PE O-20:0_20:4

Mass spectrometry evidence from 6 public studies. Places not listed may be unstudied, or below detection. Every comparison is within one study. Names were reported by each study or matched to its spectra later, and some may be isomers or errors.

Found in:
aortic valve (Homo sapiens) — 1 study
adrenal gland (Mus musculus) — 1 study
small intestine (Mus musculus) — 1 study
bone marrow-derived macrophages (Mus musculus) — 1 study
blood plasma (Rattus norvegicus) — 1 study

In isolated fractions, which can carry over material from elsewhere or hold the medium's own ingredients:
heart, mitochondria (Mus musculus) — 1 study
blood plasma, lipoprotein fractions (Mus musculus) — 1 study

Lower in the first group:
LPS plus IFNγ vs untreated [bone marrow-derived macrophages from mice]: 3.5× (n=4)